Sus scrofa XP_003128180.1 alpha-1B-glycoprotein

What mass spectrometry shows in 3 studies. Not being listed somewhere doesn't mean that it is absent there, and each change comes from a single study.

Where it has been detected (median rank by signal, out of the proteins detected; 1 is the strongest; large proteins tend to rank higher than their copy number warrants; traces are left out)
skeletal muscle | #420 of 1800 (2 studies, 240 to 600)
maxillary alveolar bone | #270 of 430 (1 study)
heart | #530 of 1300 (2 studies, 310 to 740)
triceps brachii muscle | #500 of 950 (1 study)
skeletal muscle (thigh) | #870 of 1700 (1 study)
skeletal muscle (upper arm) | #930 of 1600 (1 study)

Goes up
skeletal muscle of domestic pigs; DMD exon 52 deletion vs wild type, 4 months old: 1.7-fold (n=4)